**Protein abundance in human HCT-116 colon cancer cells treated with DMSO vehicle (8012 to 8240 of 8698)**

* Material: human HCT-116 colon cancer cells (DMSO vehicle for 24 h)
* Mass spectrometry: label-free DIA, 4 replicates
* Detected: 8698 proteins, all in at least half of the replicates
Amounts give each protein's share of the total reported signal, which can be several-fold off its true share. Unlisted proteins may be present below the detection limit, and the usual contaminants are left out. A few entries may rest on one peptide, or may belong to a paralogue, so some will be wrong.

| Gene | Protein id | Protein name | Amount (ppm) | Found in |
| --- | --- | --- | --- | --- |
| ZNF669 | Q96BR6 | Zinc finger protein 669 | 1.5 | 4/4 |
| EID2 | Q8N6I1 | EP300-interacting inhibitor of differentiation 2 | 1.5 | 4/4 |
| KANK1 | Q14678 | KN motif and ankyrin repeat domain-containing protein 1 | 1.5 | 4/4 |
| HLA-DRB1 | P01911 | HLA class II histocompatibility antigen, DRB1 beta chain | 1.5 | 4/4 |
| PHLPP2 | Q6ZVD8 | PH domain leucine-rich repeat-containing protein phosphatase 2 | 1.5 | 4/4 |
| ZNF845 | Q96IR2 | Zinc finger protein 845 | 1.5 | 4/4 |
| BTN2A1 | Q7KYR7 | Butyrophilin subfamily 2 member A1 | 1.5 | 4/4 |
| ARL4A | P40617 | ADP-ribosylation factor-like protein 4A | 1.5 | 3/4 |
| ENTPD4 | Q9Y227 | Ectonucleoside triphosphate diphosphohydrolase 4 | 1.5 | 4/4 |
| GTF3C6 | Q969F1 | General transcription factor 3C polypeptide 6 | 1.5 | 4/4 |
| FOXM1 | Q08050 | Forkhead box protein M1 | 1.5 | 4/4 |
| NEK6 | Q9HC98 | Serine/threonine-protein kinase Nek6 | 1.5 | 4/4 |
| ZFAND2B | Q8WV99 | AN1-type zinc finger protein 2B | 1.5 | 4/4 |
| OR5K3 | A6NET4 | Olfactory receptor 5K3 | 1.5 | 2/4 |
| LIPT2 | A6NK58 | Octanoyl-[acyl-carrier-protein]:protein N-octanoyltransferase LIPT2, mitochondrial | 1.5 | 4/4 |
| CEP83 | Q9Y592 | Centrosomal protein of 83 kDa | 1.5 | 4/4 |
| LIX1L | Q8IVB5 | LIX1-like protein | 1.5 | 3/4 |
| SPICE1 | Q8N0Z3 | Spindle and centriole-associated protein 1 | 1.5 | 4/4 |
| MOB1A | Q9H8S9 | MOB kinase activator 1A | 1.5 | 4/4 |
| ECHDC3 | Q96DC8 | Enoyl-CoA hydratase domain-containing protein 3, mitochondrial | 1.5 | 4/4 |
| RPP25 | Q9BUL9 | Ribonuclease P protein subunit p25 | 1.5 | 4/4 |
| TMC6 | Q7Z403 | Transmembrane channel-like protein 6 | 1.5 | 4/4 |
| WDR45 | Q9Y484 | WD repeat domain phosphoinositide-interacting protein 4 | 1.4 | 3/4 |
| MEST | Q5EB52 | Mesoderm-specific transcript homolog protein | 1.4 | 4/4 |
| ZNRF1 | Q8ND25 | E3 ubiquitin-protein ligase ZNRF1 | 1.4 | 4/4 |
| METTL21A | Q8WXB1 | Protein N-lysine methyltransferase METTL21A | 1.4 | 4/4 |
| RC3H2 | Q9HBD1 | Roquin-2 | 1.4 | 4/4 |
| GGACT | Q9BVM4 | Gamma-glutamylaminecyclotransferase | 1.4 | 4/4 |
| ABCC10 | Q5T3U5 | ATP-binding cassette sub-family C member 10 | 1.4 | 4/4 |
| ZBTB5 | O15062 | Zinc finger and BTB domain-containing protein 5 | 1.4 | 4/4 |
| SP6 | Q3SY56 | Transcription factor Sp6 | 1.4 | 3/4 |
| FSTL3 | O95633 | Follistatin-related protein 3 | 1.4 | 4/4 |
| VPS54 | Q9P1Q0 | Vacuolar protein sorting-associated protein 54 | 1.4 | 4/4 |
| SLC25A39 | Q9BZJ4 | Mitochondrial glutathione transporter SLC25A39 | 1.4 | 4/4 |
| SCMH1 | Q96GD3 | Polycomb protein SCMH1 | 1.4 | 4/4 |
| UBE3B | Q7Z3V4 | Ubiquitin-protein ligase E3B | 1.4 | 4/4 |
| CGNL1 | Q0VF96 | Cingulin-like protein 1 | 1.4 | 4/4 |
| MBTPS2 | O43462 | Membrane-bound transcription factor site-2 protease | 1.4 | 4/4 |
| IL6ST | P40189 | Interleukin-6 receptor subunit beta | 1.4 | 4/4 |
| PIK3CD | O00329 | Phosphatidylinositol 4,5-bisphosphate 3-kinase catalytic subunit delta isoform | 1.4 | 4/4 |
| TMEM134 | Q9H6X4 | Transmembrane protein 134 | 1.4 | 4/4 |
| RNFT1 | Q5M7Z0 | E3 ubiquitin-protein ligase RNFT1 | 1.4 | 4/4 |
| COX8A | P10176 | Cytochrome c oxidase subunit 8A, mitochondrial | 1.4 | 4/4 |
| PNMA1 | Q8ND90 | Paraneoplastic antigen Ma1 | 1.4 | 4/4 |
| VWA1 | Q6PCB0 | von Willebrand factor A domain-containing protein 1 | 1.4 | 4/4 |
| RBBP8 | Q99708 | DNA endonuclease RBBP8 | 1.4 | 4/4 |
| IL13RA1 | P78552 | Interleukin-13 receptor subunit alpha-1 | 1.4 | 4/4 |
| NPRL2 | Q8WTW4 | GATOR1 complex protein NPRL2 | 1.4 | 4/4 |
| FAM53B | Q14153 | Protein FAM53B | 1.4 | 4/4 |
| DUSP22 | Q9NRW4 | Dual specificity protein phosphatase 22 | 1.4 | 4/4 |
| STK17B | O94768 | Serine/threonine-protein kinase 17B | 1.4 | 4/4 |
| TPST2 | O60704 | Protein-tyrosine sulfotransferase 2 | 1.4 | 4/4 |
| NFKBIA | P25963 | NF-kappa-B inhibitor alpha | 1.4 | 4/4 |
| KCTD6 | Q8NC69 | BTB/POZ domain-containing protein KCTD6 | 1.4 | 4/4 |
| ADIPOR2 | Q86V24 | Adiponectin receptor protein 2 | 1.4 | 4/4 |
| ZNF564 | Q8TBZ8 | Zinc finger protein 564 | 1.4 | 4/4 |
| TMCO3 | Q6UWJ1 | Transmembrane and coiled-coil domain-containing protein 3 | 1.4 | 3/4 |
| ETNK2 | Q9NVF9 | Ethanolamine kinase 2 | 1.4 | 4/4 |
| PDE2A | O00408 | cGMP-dependent 3',5'-cyclic phosphodiesterase | 1.4 | 4/4 |
| DAAM1 | Q9Y4D1 | Disheveled-associated activator of morphogenesis 1 | 1.4 | 4/4 |
| ZNF746 | Q6NUN9 | Zinc finger protein 746 | 1.4 | 4/4 |
| SCNN1A | P37088 | Epithelial sodium channel subunit alpha | 1.4 | 4/4 |
| CELSR2 | Q9HCU4 | Cadherin EGF LAG seven-pass G-type receptor 2 | 1.4 | 4/4 |
| IRF9 | Q00978 | Interferon regulatory factor 9 | 1.4 | 4/4 |
| ODAD2 | Q5T2S8 | Outer dynein arm-docking complex subunit 2 | 1.4 | 4/4 |
| SEPTIN4 | O43236 | Septin-4 | 1.4 | 3/4 |
| IFT81 | Q8WYA0 | Intraflagellar transport protein 81 homolog | 1.4 | 4/4 |
| AP5Z1 | O43299 | AP-5 complex subunit zeta-1 | 1.4 | 4/4 |
| ASB13 | Q8WXK3 | Ankyrin repeat and SOCS box protein 13 | 1.4 | 3/4 |
| ZNF544 | Q6NX49 | Zinc finger protein 544 | 1.4 | 4/4 |
| PARPBP | Q9NWS1 | PCNA-interacting partner | 1.4 | 4/4 |
| SEPHS2 | Q99611 | Selenide, water dikinase 2 | 1.4 | 4/4 |
| NAAA | Q02083 | N-acylethanolamine-hydrolyzing acid amidase | 1.3 | 4/4 |
| BAZ2B | Q9UIF8 | Bromodomain adjacent to zinc finger domain protein 2B | 1.3 | 4/4 |
| ARF1 | P84077 | ADP-ribosylation factor 1 | 1.3 | 4/4 |
| HLA-DRA | P01903 | HLA class II histocompatibility antigen, DR alpha chain | 1.3 | 3/4 |
| TMEM138 | Q9NPI0 | Transmembrane protein 138 | 1.3 | 4/4 |
| SARG | Q9BW04 | Specifically androgen-regulated gene protein | 1.3 | 3/4 |
| YIPF2 | Q9BWQ6 | Protein YIPF2 | 1.3 | 4/4 |
| FANCF | Q9NPI8 | Fanconi anemia group F protein | 1.3 | 4/4 |
| SMAGP | Q0VAQ4 | Small cell adhesion glycoprotein | 1.3 | 4/4 |
| PHETA1 | Q8N4B1 | Sesquipedalian-1 | 1.3 | 4/4 |
| GPANK1 | O95872 | G patch domain and ankyrin repeat-containing protein 1 | 1.3 | 4/4 |
| ENKD1 | Q9H0I2 | Enkurin domain-containing protein 1 | 1.3 | 4/4 |
| SMIM12 | Q96EX1 | Small integral membrane protein 12 | 1.3 | 4/4 |
| LRP6 | O75581 | Low-density lipoprotein receptor-related protein 6 | 1.3 | 4/4 |
| SMPD2 | O60906 | Sphingomyelin phosphodiesterase 2 | 1.3 | 4/4 |
| GTF2A2 | P52657 | Transcription initiation factor IIA subunit 2 | 1.3 | 4/4 |
| TNFRSF12A | Q9NP84 | Tumor necrosis factor receptor superfamily member 12A | 1.3 | 3/4 |
| CEP128 | Q6ZU80 | Centrosomal protein of 128 kDa | 1.3 | 4/4 |
| NCOA4 | Q13772 | Nuclear receptor coactivator 4 | 1.3 | 4/4 |
| PDE5A | O76074 | cGMP-specific 3',5'-cyclic phosphodiesterase | 1.3 | 4/4 |
| TAF1B | Q53T94 | TATA box-binding protein-associated factor RNA polymerase I subunit B | 1.3 | 4/4 |
| VWDE | Q8N2E2 | von Willebrand factor D and EGF domain-containing protein | 1.3 | 4/4 |
| SAMTOR | Q1RMZ1 | S-adenosylmethionine sensor upstream of mTORC1 | 1.3 | 4/4 |
| ARHGAP42 | A6NI28 | Rho GTPase-activating protein 42 | 1.3 | 4/4 |
| UBN1 | Q9NPG3 | Ubinuclein-1 | 1.3 | 4/4 |
| HSPBAP1 | Q96EW2 | HSPB1-associated protein 1 | 1.3 | 4/4 |
| TMEM62 | Q0P6H9 | Transmembrane protein 62 | 1.3 | 4/4 |
| SLC8B1 | Q6J4K2 | Mitochondrial sodium/calcium exchanger protein | 1.3 | 4/4 |
| CCND3 | P30281 | G1/S-specific cyclin-D3 | 1.3 | 4/4 |
| TP53 | P04637 | Cellular tumor antigen p53 | 1.3 | 4/4 |
| VDR | P11473 | Vitamin D3 receptor | 1.3 | 3/4 |
| KMT2D | O14686 | Histone-lysine N-methyltransferase 2D | 1.3 | 4/4 |
| PRDM4 | Q9UKN5 | PR domain zinc finger protein 4 | 1.3 | 4/4 |
| RAB40C | Q96S21 | Ras-related protein Rab-40C | 1.3 | 4/4 |
| CNTROB | Q8N137 | Centrobin | 1.3 | 4/4 |
| CLK4 | Q9HAZ1 | Dual specificity protein kinase CLK4 | 1.3 | 4/4 |
| SECISBP2 | Q96T21 | Selenocysteine insertion sequence-binding protein 2 | 1.3 | 4/4 |
| GABPB2 | Q8TAK5 | GA-binding protein subunit beta-2 | 1.3 | 4/4 |
| CHST12 | Q9NRB3 | Carbohydrate sulfotransferase 12 | 1.3 | 4/4 |
| TEAD4 | Q15561 | Transcriptional enhancer factor TEF-3 | 1.3 | 4/4 |
| TPCN1 | Q9ULQ1 | Two pore channel protein 1 | 1.3 | 4/4 |
| ZNF701 | Q9NV72 | Zinc finger protein 701 | 1.3 | 4/4 |
| IFT43 | Q96FT9 | Intraflagellar transport protein 43 homolog | 1.3 | 4/4 |
| ACAP1 | Q15027 | Arf-GAP with coiled-coil, ANK repeat and PH domain-containing protein 1 | 1.3 | 2/4 |
| RILPL2 | Q969X0 | RILP-like protein 2 | 1.3 | 3/4 |
| MEF2C | Q06413 | Myocyte-specific enhancer factor 2C | 1.3 | 3/4 |
| ADCK1 | Q86TW2 | AarF domain-containing protein kinase 1 | 1.3 | 4/4 |
| THBS1 | P07996 | Thrombospondin-1 | 1.3 | 4/4 |
| PRIMPOL | Q96LW4 | DNA-directed primase/polymerase protein | 1.3 | 4/4 |
| NMU | P48645 | Neuromedin-U | 1.3 | 4/4 |
| TMEM63A | O94886 | Mechanosensitive cation channel TMEM63A | 1.3 | 4/4 |
| SIK2 | Q9H0K1 | Serine/threonine-protein kinase SIK2 | 1.3 | 4/4 |
| UNKL | Q9H9P5 | Putative E3 ubiquitin-protein ligase UNKL | 1.3 | 4/4 |
| ATXN7L1 | Q9ULK2 | Ataxin-7-like protein 1 | 1.3 | 3/4 |
| PTPN13 | Q12923 | Tyrosine-protein phosphatase non-receptor type 13 | 1.2 | 4/4 |
| TNFRSF1A | P19438 | Tumor necrosis factor receptor superfamily member 1A | 1.2 | 3/4 |
| LIMCH1 | Q9UPQ0 | LIM and calponin homology domains-containing protein 1 | 1.2 | 4/4 |
| ZNF335 | Q9H4Z2 | Zinc finger protein 335 | 1.2 | 4/4 |
| USP45 | Q70EL2 | Ubiquitin carboxyl-terminal hydrolase 45 | 1.2 | 4/4 |
| WHR1 | P49842 | Winged helix repair factor 1 | 1.2 | 4/4 |
| DGCR6L | Q9BY27 | Protein DGCR6L | 1.2 | 4/4 |
| FGFR1OP2 | Q9NVK5 | FGFR1 oncogene partner 2 | 1.2 | 4/4 |
| ZNF431/ZNF430 | Q8TF32 | Zinc finger protein 431 | 1.2 | 4/4 |
| ALPK1 | Q96QP1 | Alpha-protein kinase 1 | 1.2 | 4/4 |
| LRRCC1 | Q9C099 | Leucine-rich repeat and coiled-coil domain-containing protein 1 | 1.2 | 4/4 |
| ZFP64 | Q9NTW7 | Zinc finger protein 64 | 1.2 | 4/4 |
| ADGRG1 | Q9Y653 | Adhesion G-protein coupled receptor G1 | 1.2 | 3/4 |
| SMUG1 | Q53HV7 | Single-strand selective monofunctional uracil DNA glycosylase | 1.2 | 4/4 |
| SLC22A5 | O76082 | Organic cation/carnitine transporter 2 | 1.2 | 4/4 |
| DUSP7/DUSP9 | Q16829 | Dual specificity protein phosphatase 7 | 1.2 | 4/4 |
| DUSP14 | O95147 | Dual specificity protein phosphatase 14 | 1.2 | 4/4 |
| GZF1 | Q9H116 | GDNF-inducible zinc finger protein 1 | 1.2 | 4/4 |
| CYP4F22 | Q6NT55 | Ultra-long-chain fatty acid omega-hydroxylase | 1.2 | 4/4 |
| ATG10 | Q9H0Y0 | Ubiquitin-like-conjugating enzyme ATG10 | 1.2 | 3/4 |
| ZBTB39 | O15060 | Zinc finger and BTB domain-containing protein 39 | 1.2 | 4/4 |
| HERC3 | Q15034 | Probable E3 ubiquitin-protein ligase HERC3 | 1.2 | 4/4 |
| MYNN | Q9NPC7 | Myoneurin | 1.2 | 4/4 |
| ATG2A | Q2TAZ0 | Autophagy-related protein 2 homolog A | 1.2 | 4/4 |
| MSX2 | P35548 | Homeobox protein MSX-2 | 1.2 | 4/4 |
| METRN | Q9UJH8 | Meteorin | 1.2 | 4/4 |
| NYNRIN | Q9P2P1 | Protein NYNRIN | 1.2 | 3/4 |
| SLC2A13 | Q96QE2 | Proton myo-inositol cotransporter | 1.2 | 4/4 |
| FEZ2 | Q9UHY8 | Fasciculation and elongation protein zeta-2 | 1.2 | 4/4 |
| ZDHHC12 | Q96GR4 | Palmitoyltransferase ZDHHC12 | 1.2 | 4/4 |
| KDM4D | Q6B0I6 | Lysine-specific demethylase 4D | 1.2 | 4/4 |
| CCPG1 | Q9ULG6 | Cell cycle progression protein 1 | 1.2 | 4/4 |
| MISP3 | Q96FF7 | Uncharacterized protein MISP3 | 1.2 | 4/4 |
| PLPP6 | Q8IY26 | Polyisoprenoid diphosphate/phosphate phosphohydrolase PLPP6 | 1.2 | 4/4 |
| EFNA2 | O43921 | Ephrin-A2 | 1.2 | 4/4 |
| ZNF480 | Q8WV37 | Zinc finger protein 480 | 1.2 | 4/4 |
| BORCS8 | Q96FH0 | BLOC-1-related complex subunit 8 | 1.2 | 4/4 |
| UNC5B | Q8IZJ1 | Netrin receptor UNC5B | 1.2 | 4/4 |
| TBC1D13 | Q9NVG8 | TBC1 domain family member 13 | 1.2 | 4/4 |
| CDKN2D | P55273 | Cyclin-dependent kinase 4 inhibitor D | 1.2 | 4/4 |
| NUDT14 | O95848 | Uridine diphosphate glucose pyrophosphatase NUDT14 | 1.2 | 4/4 |
| MKS1 | Q9NXB0 | Tectonic-like complex member MKS1 | 1.2 | 4/4 |
| LMLN | Q96KR4 | Leishmanolysin-like peptidase | 1.2 | 3/4 |
| LAPTM4B | Q86VI4 | Lysosomal-associated transmembrane protein 4B | 1.2 | 4/4 |
| RFX7 | Q2KHR2 | DNA-binding protein RFX7 | 1.2 | 4/4 |
| KDM4C | Q9H3R0 | Lysine-specific demethylase 4C | 1.2 | 4/4 |
| ZCCHC14 | Q8WYQ9 | Zinc finger CCHC domain-containing protein 14 | 1.2 | 4/4 |
| MAPKAPK5 | Q8IW41 | MAP kinase-activated protein kinase 5 | 1.2 | 4/4 |
| ICE1 | Q9Y2F5 | Little elongation complex subunit 1 | 1.2 | 4/4 |
| RMDN2 | Q96LZ7 | Regulator of microtubule dynamics protein 2 | 1.2 | 4/4 |
| FGFRL1 | Q8N441 | Fibroblast growth factor receptor-like 1 | 1.2 | 4/4 |
| MYO10 | Q9HD67 | Unconventional myosin-X | 1.2 | 4/4 |
| PIGA | P37287 | Phosphatidylinositol N-acetylglucosaminyltransferase subunit A | 1.2 | 4/4 |
| FBXO33 | Q7Z6M2 | F-box only protein 33 | 1.2 | 4/4 |
| PEG10 | Q86TG7 | Retrotransposon-derived protein PEG10 | 1.1 | 4/4 |
| ZNF77 | Q15935 | Zinc finger protein 77 | 1.1 | 4/4 |
| ZNF620 | Q6ZNG0 | Zinc finger protein 620 | 1.1 | 4/4 |
| NBR1 | Q14596 | Next to BRCA1 gene 1 protein | 1.1 | 4/4 |
| LIME1 | Q9H400 | Lck-interacting transmembrane adapter 1 | 1.1 | 2/4 |
| FGD6 | Q6ZV73 | FYVE, RhoGEF and PH domain-containing protein 6 | 1.1 | 4/4 |
| SLC43A2 | Q8N370 | Large neutral amino acids transporter small subunit 4 | 1.1 | 4/4 |
| AURKAIP1 | Q9NWT8 | Small ribosomal subunit protein mS38 | 1.1 | 3/4 |
| ABTB2 | Q8N961 | Ankyrin repeat and BTB/POZ domain-containing protein 2 | 1.1 | 4/4 |
| ZNF611 | Q8N823 | Zinc finger protein 611 | 1.1 | 4/4 |
| PNPLA8 | Q9NP80 | Calcium-independent phospholipase A2-gamma | 1.1 | 3/4 |
| ABHD17C | Q6PCB6 | Alpha/beta hydrolase domain-containing protein 17C | 1.1 | 4/4 |
| SMIM10L1 | P0DMW3 | Small integral membrane protein 10-like protein 1 | 1.1 | 3/4 |
| IFRD1 | O00458 | Interferon-related developmental regulator 1 | 1.1 | 4/4 |
| CCHCR1 | Q8TD31 | Coiled-coil alpha-helical rod protein 1 | 1.1 | 4/4 |
| ATXN1 | P54253 | Ataxin-1 | 1.1 | 4/4 |
| SPRED1 | Q7Z699 | Sprouty-related, EVH1 domain-containing protein 1 | 1.1 | 4/4 |
| UBALD2 | Q8IYN6 | UBA-like domain-containing protein 2 | 1.1 | 4/4 |
| DENND5A | Q6IQ26 | DENN domain-containing protein 5A | 1.1 | 4/4 |
| FBXL2 | Q9UKC9 | F-box/LRR-repeat protein 2 | 1.1 | 4/4 |
| SAYSD1 | Q9NPB0 | SAYSvFN domain-containing protein 1 | 1.1 | 4/4 |
| PDE3B | Q13370 | cGMP-inhibited 3',5'-cyclic phosphodiesterase 3B | 1.1 | 4/4 |
| ETAA1 | Q9NY74 | Ewing's tumor-associated antigen 1 | 1.1 | 4/4 |
| TRIM62 | Q9BVG3 | E3 ubiquitin-protein ligase TRIM62 | 1.1 | 4/4 |
| TSPAN3 | O60637 | Tetraspanin-3 | 1.1 | 2/4 |
| ASPHD2 | Q6ICH7 | Aspartate beta-hydroxylase domain-containing protein 2 | 1.1 | 4/4 |
| ASNSD1 | Q9NWL6 | Asparagine synthetase domain-containing protein 1 | 1.1 | 4/4 |
| BICRAL | Q6AI39 | BRD4-interacting chromatin-remodeling complex-associated protein-like | 1.1 | 4/4 |
| LPAR1 | Q92633 | Lysophosphatidic acid receptor 1 | 1.1 | 4/4 |
| B3GALNT2 | Q8NCR0 | UDP-GalNAc:beta-1,3-N-acetylgalactosaminyltransferase 2 | 1.1 | 4/4 |
| FAS | P25445 | Tumor necrosis factor receptor superfamily member 6 | 1.1 | 4/4 |
| CAPN5 | O15484 | Calpain-5 | 1.1 | 4/4 |
| TUFT1 | Q9NNX1 | Tuftelin | 1.1 | 4/4 |
| TNFRSF21 | O75509 | Tumor necrosis factor receptor superfamily member 21 | 1.1 | 4/4 |
| SYDE1 | Q6ZW31 | Rho GTPase-activating protein SYDE1 | 1.1 | 3/4 |
| ZKSCAN4 | Q969J2 | Zinc finger protein with KRAB and SCAN domains 4 | 1.1 | 4/4 |
| PTPDC1 | A2A3K4 | Protein tyrosine phosphatase domain-containing protein 1 | 1.1 | 4/4 |
| TUBD1 | Q9UJT1 | Tubulin delta chain | 1.1 | 4/4 |
| OSCP1 | Q8WVF1 | Protein OSCP1 | 1.1 | 4/4 |
| CDKN1C | P49918 | Cyclin-dependent kinase inhibitor 1C | 1.1 | 4/4 |
| WSB2 | Q9NYS7 | WD repeat and SOCS box-containing protein 2 | 1.1 | 4/4 |
| TSPAN13 | O95857 | Tetraspanin-13 | 1.1 | 4/4 |
| SP140L | Q9H930 | Nuclear body protein SP140-like protein | 1.1 | 4/4 |
| LRFN3 | Q9BTN0 | Leucine-rich repeat and fibronectin type-III domain-containing protein 3 | 1.1 | 4/4 |
| RWDD2B | P57060 | RWD domain-containing protein 2B | 1.1 | 4/4 |
| EMILIN2 | Q9BXX0 | EMILIN-2 | 1.1 | 2/4 |
| SNCA | P37840 | Alpha-synuclein | 1.1 | 4/4 |
| COBL | O75128 | Protein cordon-bleu | 1.1 | 4/4 |
| CARD10 | Q9BWT7 | Caspase recruitment domain-containing protein 10 | 1.1 | 4/4 |